## Large ribosomal subunit protein uL6 (RPL9), Sus scrofa

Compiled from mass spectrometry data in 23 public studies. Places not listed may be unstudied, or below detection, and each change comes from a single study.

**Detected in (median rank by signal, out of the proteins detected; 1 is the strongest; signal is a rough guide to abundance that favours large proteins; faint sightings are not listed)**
pancreatic ductal organoids | rank 200 of 8300 (1 study)
pancreas | rank 220 of 6500 (2 studies, 120 to 310)
pituitary gland | rank 250 of 6400 (1 study)
granulosa cells | rank 370 of 3700 (2 studies, 260 to 480)
small intestine submucosa | rank 250 of 1300 (1 study)
peripheral blood mononuclear cells | rank 390 of 2800 (1 study)
jejunum (Sus scrofa domesticus with Porcine epidemic diarrhea virus) | rank 280 of 1300 (1 study)
jejunum | rank 330 of 1300 (1 study)
left ventricle | rank 660 of 5000 (1 study)
right ventricle | rank 670 of 5000 (1 study)
left atrium | rank 720 of 5200 (1 study)
artery | rank 480 of 2100 (1 study)
right atrium | rank 790 of 5200 (1 study)
lung | rank 750 of 4200 (2 studies, 480 to 1000)
vocal fold | rank 490 of 1600 (1 study)
lung upper lobe | rank 760 of 2900 (1 study)
lung lower lobe | rank 810 of 3200 (1 study)
airway leukocytes | rank 700 of 2400 (1 study)
anterior pituitary cells | rank 1200 of 6400 (1 study)
liver | rank 660 of 1900 (1 study)
skeletal muscle | rank 1000 of 3000 (1 study)
heart | rank 810 of 1400 (1 study)
heart | rank 1100 of 2400 (1 study)
cerebral cortex | rank 1800 of 4600 (1 study)
caudate nucleus | rank 1900 of 5100 (1 study)

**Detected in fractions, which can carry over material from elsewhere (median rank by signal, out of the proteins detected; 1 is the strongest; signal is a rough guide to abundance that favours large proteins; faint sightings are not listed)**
liver, microsomes | rank 110 of 1600 (1 study)
liver, microsomes | rank 130 of 1800 (1 study)
artery, decellularized extracellular matrix | rank 290 of 2400 (1 study)
small intestine, extracellular matrix | rank 170 of 700 (1 study)